## Os08g0484500 (Phospho-2-dehydro-3-deoxyheptonate aldolase), Oryza sativa

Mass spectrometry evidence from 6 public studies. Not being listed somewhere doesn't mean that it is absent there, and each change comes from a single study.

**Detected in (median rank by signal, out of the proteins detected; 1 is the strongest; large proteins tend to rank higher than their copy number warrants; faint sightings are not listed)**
  leaf | rank 1300 of 7700 (4 studies, 470 to 3900)
  seedling | rank 950 of 4200 (1 study)
  seed | rank 1600 of 6000 (1 study)
  shoot | rank 2600 of 4300 (1 study)
  shoot (Oryza sativa with Rhizoctonia solani) | rank 3000 of 4300 (1 study)